# Chlorocebus sabaeus Fibronectin type-III domain-containing protein (A0A0D9QXT3)

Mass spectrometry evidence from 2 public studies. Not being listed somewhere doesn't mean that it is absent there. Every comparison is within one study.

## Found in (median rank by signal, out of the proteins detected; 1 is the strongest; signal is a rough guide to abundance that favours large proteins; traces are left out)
• Vero E6 cells — no. 2400 of 5100 (2 studies, 2000 to 2900)
• Vero E6 cells (Chlorocebus sabaeus with Severe acute respiratory syndrome coronavirus 2) — no. 3600 of 6100 (1 study)

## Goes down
• SARS-CoV-2 infection (24 h) vs mock [Vero E6 African green monkey kidney cells]: 1.4-fold (n=3)